**Homo sapiens Caveolae-associated protein 3 (CAVIN3) (entries 1 to 276 of 552)**

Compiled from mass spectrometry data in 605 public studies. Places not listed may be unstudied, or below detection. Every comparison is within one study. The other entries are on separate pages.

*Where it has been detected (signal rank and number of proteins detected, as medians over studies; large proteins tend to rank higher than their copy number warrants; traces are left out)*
cultured adipocytes — rank 120 of 6000 (1 study)
subcutaneous adipose tissue — rank 100 of 3100 (4 studies, 32 to 300)
synovial membrane — rank 190 of 7000 (1 study)
fibroblasts (Homo sapiens with Human betaherpesvirus 5) — rank 240 of 6900 (1 study)
cerebral arteries — rank 63 of 430 (1 study)
HFFF2 cells — rank 260 of 6700 (1 study)
gingival fibroblasts (Homo sapiens with Human alphaherpesvirus 1) — rank 240 of 5200 (1 study)
HFF-1 cells (Homo sapiens with Human betaherpesvirus 5) — rank 240 of 5100 (1 study)
synovial fibroblasts — rank 240 of 4100 (2 studies, 210 to 270)
fibroblasts — rank 310 of 5700 (6 studies, 200 to 710)
bone marrow mesenchymal stromal cells — rank 280 of 4800 (2 studies, 77 to 490)
infrarenal aorta — rank 200 of 2300 (1 study)
thoracic aorta — rank 350 of 6800 (1 study)
visceral adipose tissue — rank 200 of 2300 (3 studies, 150 to 440)
skin fibroblasts — rank 320 of 4100 (9 studies, middle half 240 to 350)
dermal fibroblasts — rank 370 of 5300 (10 studies, middle half 280 to 450)
bone marrow stromal stem cells — rank 320 of 3700 (1 study)
BJ-5ta cells — rank 430 of 6400 (1 study)
dermis — rank 260 of 2300 (3 studies, 87 to 340)
femoral artery — rank 330 of 3600 (1 study)
intracranial artery — rank 110 of 420 (1 study)
temporal artery — rank 360 of 4200 (1 study)
left ventricle myocardium — rank 290 of 2800 (1 study)
muscle-tendon tissue — rank 310 of 3000 (1 study)
colon submucosa/wall — rank 310 of 3000 (1 study)
liver sinusoidal endothelial cells — rank 460 of 6800 (1 study)
HFF-1 cells — rank 390 of 4700 (4 studies, 240 to 500)
hTERT-BJ-5ta fibroblasts — rank 290 of 2300 (1 study)
mesangial cells — rank 490 of 6800 (1 study)
occipital artery — rank 390 of 4200 (1 study)
HFF-1 cells (Homo sapiens with Monkeypox virus) — rank 330 of 3000 (1 study)
articular cartilage — rank 380 of 3800 (2 studies, 320 to 440)
TIG-3 cells — rank 500 of 6700 (1 study)
olfactory neuroepithelial cells — rank 340 of 2900 (1 study)
NCI-H1975 cells — rank 560 of 7900 (1 study)
carotid artery — rank 290 of 2200 (1 study)
lymph node perfusate — rank 240 of 1500 (1 study)
amnion — rank 300 of 2100 (1 study)
trigeminal ganglion — rank 310 of 2300 (1 study)
IMR-90 cells — rank 570 of 7500 (1 study)
meninges — rank 380 of 3100 (1 study)
EA.hy926 cells — rank 620 of 7900 (2 studies, 520 to 710)
coronary artery — rank 210 of 880 (1 study)
adipose-derived stem cells — rank 390 of 3100 (1 study)
MDA-MB-435 cells — rank 320 of 2000 (1 study)
coronary artery smooth muscle cells — rank 430 of 3600 (2 studies, 370 to 490)
bone marrow stromal cells — rank 380 of 2800 (2 studies, 320 to 440)
brown adipocytes — rank 400 of 3100 (1 study)
HCA2 fibroblasts — rank 320 of 2000 (1 study)
myoblasts (Homo sapiens with Zika virus) — rank 420 of 3300 (1 study)
HFFF-TERT fibroblasts — rank 610 of 6900 (2 studies, 590 to 630)
hepatic stellate cells — rank 590 of 6400 (1 study)
foreskin fibroblasts — rank 410 of 3000 (3 studies, 260 to 670)
articular chondrocytes — rank 670 of 7200 (1 study)
melanoma tumor — rank 420 of 2700 (1 study)
peripheral nerve — rank 170 of 450 (1 study)
myoblasts — rank 470 of 3400 (1 study)
meibomian gland carcinoma cells — rank 500 of 3800 (1 study)
HFFF-TERT fibroblasts (Homo sapiens with Vaccinia virus) — rank 680 of 6900 (2 studies, 630 to 730)
fibroblastic foci — rank 370 of 2000 (2 studies, 310 to 420)
osteoblasts — rank 690 of 7100 (1 study)
pericytes (Homo sapiens with Severe acute respiratory syndrome coronavirus 2) — rank 670 of 6500 (1 study)
sural nerve — rank 260 of 920 (1 study)
breast — rank 440 of 2600 (5 studies, 280 to 1400)
fibroblasts (Homo sapiens with Murine respirovirus) — rank 740 of 7300 (1 study)
valve interstitial cells — rank 760 of 7600 (1 study)
outer foreskin — rank 220 of 600 (1 study)
MD55A3 cells — rank 790 of 7700 (1 study)
QH cells — rank 540 of 3500 (1 study)
carotid atherosclerotic plaque — rank 500 of 3000 (2 studies, 410 to 590)
U-87 MG cells — rank 780 of 7400 (3 studies, 550 to 1000)
MFM223 and MDA-MB-231 cells — rank 770 of 6900 (1 study)
BEAS-2B cells — rank 690 of 5100 (2 studies, 640 to 750)
lung — rank 570 of 3400 (9 studies, middle half 450 to 1300)
pericytes (Homo sapiens with Human immunodeficiency virus 1 with Severe acute respiratory syndrome coronavirus 2) — rank 790 of 6500 (1 study)
anus — rank 500 of 2600 (1 study)
pericytes — rank 810 of 6500 (1 study)
aortic valve — rank 620 of 3800 (1 study)
Tig120 fibroblasts — rank 590 of 3500 (1 study)
cartilage chondrocytes — rank 560 of 3100 (1 study)
uterosacral ligament — rank 300 of 870 (1 study)
H1975 cells — rank 570 of 3000 (1 study)
RCC4 cells — rank 840 of 6300 (1 study)
HFFF-TERT fibroblasts (Homo sapiens with Human betaherpesvirus 5) — rank 900 of 7000 (2 studies, 790 to 1000)
mitral valve — rank 470 of 1900 (2 studies, 430 to 500)
HFFF-TERT fibroblasts (Homo sapiens with human cytomegalovirus) — rank 830 of 5800 (1 study)
neuroblastoma cells — rank 320 of 800 (1 study)
BLM cells — rank 990 of 7700 (1 study)
heart — rank 730 of 4200 (3 studies, 360 to 1500)
mesenchymal stem cells — rank 780 of 4800 (4 studies, 460 to 2000)
skull bone marrow — rank 740 of 4300 (1 study)
HaCaT cells — rank 550 of 2300 (10 studies, middle half 350 to 730)
endometrial stromal cells — rank 410 of 1300 (1 study)
colon — rank 760 of 4300 (8 studies, middle half 580 to 1100)
BxPC-3 cells — rank 670 of 3400 (2 studies)
placental villi — rank 660 of 3200 (1 study)
inner foreskin — rank 280 of 580 (1 study)
urinary bladder — rank 800 of 4600 (1 study)
mature scar — rank 440 of 1400 (1 study)
kidney endothelial cells — rank 1100 of 8500 (1 study)
DKFZ-BT40 cells — rank 900 of 5600 (1 study)
bone marrow mesenchymal stem cells — rank 760 of 4000 (3 studies, 440 to 1300)
MRC-5 cells (Homo sapiens with Simian adenovirus Y25 with Severe acute respiratory syndrome coronavirus 2) — rank 940 of 5900 (1 study)
SK-OV-3 cells — rank 780 of 3900 (5 studies, 450 to 1900)
paraganglioma — rank 740 of 3500 (1 study)
cardiac fibroblasts — rank 710 of 3200 (2 studies, 580 to 850)
HFFF2 cells (Homo sapiens with Human betaherpesvirus 5) — rank 1100 of 6800 (1 study)
skin — rank 700 of 2900 (11 studies, middle half 580 to 860)
menstrual blood-derived mesenchymal stem cells — rank 470 of 1300 (1 study)
cardiac endothelial cells — rank 1200 of 8400 (1 study)
lung alveoli — rank 540 of 1700 (1 study)
triple-negative breast cancer cells — rank 640 of 2300 (1 study)
left atrium — rank 970 of 5300 (1 study)
bone marrow mesenchymal progenitor cells — rank 790 of 3500 (1 study)
outer annulus fibrosus — rank 530 of 1500 (1 study)
melanoma — rank 1200 of 7300 (3 studies, 870 to 3800)
ovary — rank 830 of 3600 (2 studies, 600 to 1100)
aortic smooth muscle cells — rank 1000 of 5300 (1 study)
luminal progenitor cells — rank 1100 of 5800 (1 study)
coronary artery endothelial cells — rank 880 of 3900 (4 studies, 600 to 1100)
CuFi-5 cells — rank 860 of 3700 (1 study)
keratinocytes — rank 920 of 4200 (5 studies, 640 to 2000)
SUM159PT cells — rank 1100 of 5500 (5 studies, 780 to 2900)
cancer-associated fibroblasts — rank 1200 of 6700 (2 studies)
lung endothelial cells — rank 1300 of 8500 (1 study)
endothelial colony forming cells — rank 1300 of 8300 (1 study)
HFE145 cells — rank 720 of 2400 (1 study)
Hs 578T cells — rank 1100 of 5600 (2 studies, 1000 to 1200)
limbal epithelial stem cells — rank 940 of 4100 (1 study)
inner annulus fibrosus — rank 460 of 970 (1 study)
jejunal mucosa — rank 1200 of 6400 (1 study)
BT40 cells — rank 1000 of 4600 (1 study)
placental villi (Homo sapiens with Zika virus) — rank 850 of 3200 (1 study)
myotubes — rank 910 of 3700 (2 studies, 370 to 1400)
seminal vesicle — rank 640 of 1800 (1 study)
brain endothelial cells — rank 1400 of 8500 (1 study)
left atrial appendage — rank 700 of 2200 (1 study)
liver endothelial cells — rank 1400 of 8400 (1 study)
MRC-5 cells — rank 920 of 3500 (3 studies, 340 to 1700)
glioblastoma cells — rank 1300 of 6700 (2 studies, 860 to 1700)
N/TERT-1 keratinocytes — rank 1300 of 6900 (1 study)
blood outgrowth endothelial cells — rank 1400 of 8300 (1 study)
SCC-25 cells — rank 900 of 3300 (1 study)
low-grade serous ovarian carcinoma cell lines — rank 1200 of 5500 (1 study)
A-498 cells — rank 1200 of 5300 (2 studies, 950 to 1400)
olfactory mucosa — rank 930 of 3300 (1 study)
aortic endothelial cells — rank 1300 of 6100 (2 studies, 1200 to 1400)
PNT1A cells — rank 1200 of 5300 (1 study)
adipocytes — rank 1000 of 3700 (2 studies, 46 to 2000)
NP/inner annulus fibrosus — rank 520 of 990 (1 study)
pancreatic tumor stroma — rank 730 of 1900 (1 study)
right atrium — rank 1200 of 5200 (2 studies, 1000 to 1400)
SK-MEL-147 cells — rank 1500 of 8000 (1 study)
WI-38 cells — rank 850 of 2500 (1 study)
T24 cells — rank 1100 of 4400 (4 studies, 860 to 1500)
dermal interstitial fluid — rank 610 of 1300 (1 study)
transplanted colon organoids — rank 1200 of 4700 (1 study)
OKF6/TERT1 cells — rank 1100 of 4100 (1 study)
interventricular septum — rank 1300 of 5400 (1 study)
cholangiocytes — rank 1500 of 7500 (1 study)
soleus muscle — rank 1000 of 3600 (1 study)
nucleus pulposus — rank 510 of 830 (1 study)
heart left ventricle — rank 1300 of 5500 (3 studies, 870 to 1300)
SKOV3-IP1 cells — rank 1400 of 6300 (1 study)
HCCLM3 cells — rank 1400 of 5800 (1 study)
epidermal keratinocytes — rank 980 of 2900 (3 studies, 710 to 2000)
SGBS preadipocytes — rank 920 of 2600 (1 study)
LX-2 cells — rank 1500 of 7300 (2 studies, 890 to 2200)
mammary gland — rank 560 of 950 (1 study)
umbilical vein endothelial cells — rank 1200 of 4100 (6 studies, 930 to 2800)
iris — rank 960 of 2800 (1 study)
breast tumor — rank 1100 of 3900 (4 studies, 570 to 1700)
podocytes — rank 990 of 2900 (1 study)
pancreatic tumor — rank 1300 of 5100 (4 studies, 470 to 2800)
epidermis of skin equivalent — rank 1100 of 3700 (1 study)
MDA-MB-231 cells — rank 1200 of 4500 (35 studies, middle half 1100 to 1700)
lung tumor — rank 1400 of 5700 (4 studies, 1200 to 3200)
skin tumor — rank 1500 of 6500 (1 study)
SCC61 cells — rank 1100 of 3300 (1 study)
Caki-2 cells — rank 1100 of 3300 (1 study)
adrenal gland — rank 1500 of 6300 (3 studies, 1200 to 1700)
amniotic fluid cells — rank 1000 of 2700 (1 study)
A431 cells — rank 1500 of 6200 (2 studies, 840 to 2200)
endothelial cells — rank 990 of 2700 (2 studies, 370 to 1600)
exocrine pancreas parenchyma — rank 1500 of 5900 (1 study)
bronchial epithelial cells (Homo sapiens with Severe acute respiratory syndrome-related coronavirus) — rank 1400 of 5400 (1 study)
left ventricle — rank 1400 of 5000 (5 studies, 1200 to 2400)
dermal lymphatic endothelial cells — rank 1300 of 4600 (1 study)
DKFZ-BT66 cells — rank 1500 of 5700 (1 study)
skeletal muscle myotubes — rank 1200 of 3400 (2 studies, 460 to 1900)
1BR3-hTERT cells — rank 1700 of 7400 (1 study)
skin organoid epidermis — rank 1700 of 7100 (1 study)
astrocytes (Homo sapiens with Human immunodeficiency virus 1 with Severe acute respiratory syndrome coronavirus 2) — rank 1500 of 5600 (1 study)
HPNE cells — rank 1400 of 4900 (1 study)
RPTEC/TERT1 cells — rank 1200 of 3300 (2 studies, 1100 to 1300)
DU145 cells — rank 1600 of 6200 (2 studies, 1500 to 1700)
ES-2 cells — rank 1400 of 4800 (1 study)
thyroid gland — rank 1300 of 4100 (2 studies, 980 to 1700)
lung microvascular endothelial cells — rank 1400 of 4600 (1 study)
MDA-MB-231-LM2 cells — rank 1500 of 5600 (1 study)
proximal tubular epithelial cells — rank 1600 of 6400 (1 study)
tumor — rank 1600 of 6200 (1 study)
bladder cancer cell lines — rank 1400 of 4900 (1 study)
breast cell lines — rank 1000 of 2300 (1 study)
myospheres — rank 1000 of 2500 (1 study)
testis — rank 1600 of 5700 (1 study)
bronchial epithelial cells (Homo sapiens with Severe acute respiratory syndrome coronavirus 2) — rank 1600 of 5400 (1 study)
Huh7 cells — rank 1700 of 6200 (3 studies, 1600 to 2000)
epidermis — rank 1100 of 2400 (2 studies, 810 to 1300)
astrocytes (Homo sapiens with Severe acute respiratory syndrome coronavirus 2) — rank 1600 of 5600 (1 study)
BJ fibroblasts — rank 1100 of 2500 (1 study)
skeletal muscle — rank 1200 of 3000 (5 studies, 790 to 1500)
oral squamous cell carcinoma — rank 1500 of 4600 (1 study)
prostate — rank 1100 of 2500 (4 studies, 290 to 3800)
SNU-387 cells — rank 1800 of 6300 (2 studies, 700 to 2900)
spleen — rank 1300 of 3200 (1 study)
head and neck squamous cell carcinoma tumor — rank 2200 of 9200 (1 study)
OE33 cells — rank 1700 of 5500 (1 study)
skeletal muscle fibers — rank 1100 of 2300 (2 studies)
HUVEC — rank 1800 of 6500 (5 studies, 1800 to 2200)
SiHa cells (Homo sapiens with Human papillomavirus type 16) — rank 1400 of 3900 (1 study)
bronchial epithelial cells — rank 1400 of 3700 (3 studies, 840 to 2200)
SK-N-SH cells — rank 1300 of 3300 (1 study)
kidney tubular epithelial cells — rank 2200 of 9200 (1 study)
UM-UC-3 cells — rank 1500 of 4100 (2 studies, 1400 to 1600)
SK-N-SH cells (Homo sapiens with Japanese encephalitis virus) — rank 1300 of 3200 (1 study)
SK-N-SH cells (Homo sapiens with West Nile virus) — rank 1300 of 3200 (1 study)
right atrial appendage — rank 1500 of 3900 (1 study)
A375 cells — rank 1800 of 6000 (13 studies, middle half 1300 to 2700)
A375R cells — rank 1800 of 5600 (1 study)
HBEC3-KT cells — rank 1600 of 4600 (1 study)
NCI-H292 cells — rank 1800 of 6000 (1 study)
intestine — rank 1100 of 2200 (1 study)
germinal vesicle oocytes — rank 1900 of 6000 (1 study)
DAOY cells — rank 1900 of 5900 (2 studies, 1200 to 2500)
AC16 cells (Homo sapiens with Severe acute respiratory syndrome coronavirus 2) — rank 1600 of 4400 (1 study)
pancreas — rank 1900 of 6400 (3 studies, 1100 to 2100)
thyroid — rank 1100 of 1900 (1 study)
colon mucosa — rank 1500 of 3700 (4 studies, 830 to 2400)
pleura — rank 1800 of 5500 (1 study)
astrocytes — rank 1800 of 5600 (1 study)
rectal cancer — rank 1600 of 4000 (1 study)
pancreatic duct-like organoids — rank 1500 of 3900 (1 study)
iPSC-derived endothelial cells — rank 2000 of 6700 (1 study)
HK-2 cells (Homo sapiens with Severe acute respiratory syndrome coronavirus 2) — rank 1600 of 4300 (1 study)
HepaRG cells — rank 1200 of 2300 (2 studies, 1000 to 1400)
sonicate fluid — rank 1300 of 2700 (1 study)
fibroblasts (Homo sapiens with human cytomegalovirus) — rank 2100 of 6600 (1 study)
gastric tumor stroma — rank 1000 of 1500 (1 study)
KYSE-270 cells — rank 2300 of 8300 (1 study)
143B cells — rank 1700 of 4500 (1 study)
BT-549 cells — rank 2000 of 5900 (4 studies, 1400 to 2700)
Caki-1 cells — rank 1500 of 3400 (1 study)
glioblastoma stem cells — rank 1300 of 2500 (1 study)
pancreatic stroma — rank 1200 of 2000 (1 study)
kidney — rank 1600 of 3800 (4 studies, 960 to 2000)
LPS141 cells — rank 2100 of 6600 (1 study)
placenta — rank 1200 of 2000 (2 studies, 780 to 1600)
Hs 766T cells — rank 1300 of 2400 (2 studies, 1200 to 1400)
EGI-1 cells — rank 2000 of 5800 (1 study)
intracellular in epithelial cells (Pseudomonas aeruginosa with Homo sapiens) — rank 1700 of 4200 (1 study)
skull — rank 1800 of 4200 (2 studies, 430 to 3100)
pancreatic stellate cells — rank 1400 of 2600 (2 studies, 690 to 2100)
HFF cells infected with parasites (Toxoplasma gondii with Homo sapiens) — rank 1700 of 4000 (1 study)
HaCaT cells (Homo sapiens with Human alphaherpesvirus 1) — rank 2100 of 5800 (1 study)
SCC13 cells — rank 1800 of 4400 (1 study)
SK-HEP-1 cells — rank 1700 of 3600 (1 study)
SU.86.86 cells — rank 2500 of 7900 (1 study)
dental pulp stem cells — rank 1900 of 4400 (1 study)
iPSC-derived myoblasts — rank 2200 of 5700 (1 study)
EBC-1 cells — rank 2000 of 5000 (2 studies, 1500 to 2500)
PEO1 cells — rank 2300 of 6300 (1 study)
mural thrombus — rank 1200 of 1700 (1 study)
N/TERT keratinocytes — rank 2000 of 4700 (1 study)
myocardium — rank 1500 of 2800 (1 study)
trophectoderm stem cells — rank 1600 of 3000 (1 study)